# Eukaryotic translation initiation factor 3 subunit A (tif32) in Schizosaccharomyces pombe

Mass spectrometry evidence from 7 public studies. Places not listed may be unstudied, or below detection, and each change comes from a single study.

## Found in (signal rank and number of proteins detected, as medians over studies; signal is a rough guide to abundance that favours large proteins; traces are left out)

  cultured cells	rank 220 of 1800 (4 studies, 40 to 350)

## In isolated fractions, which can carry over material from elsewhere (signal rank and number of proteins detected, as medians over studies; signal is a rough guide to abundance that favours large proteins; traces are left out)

  cultured cells, culture medium	rank 390 of 2800 (1 study)

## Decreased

  phosphate-free medium for 8 h vs before starvation, in Schizosaccharomyces pombe whole-cell lysates: 1.6-fold
  phosphate-free medium for 12 h vs before starvation, in Schizosaccharomyces pombe whole-cell lysates: 1.8-fold
  phosphate-free medium for 24 h vs before starvation, in Schizosaccharomyces pombe whole-cell lysates: 2.2-fold
  phosphate starvation for 12 h vs phosphate-replete medium, in culture medium of Schizosaccharomyces pombe cells grown in defined synthetic medium for 12 h: 1.6-fold (n=3)

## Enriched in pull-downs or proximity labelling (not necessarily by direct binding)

  Ino80-3HA pull-down vs untagged control, in anti-HA pull-downs from fission yeast cells: 2.2-fold (n=3)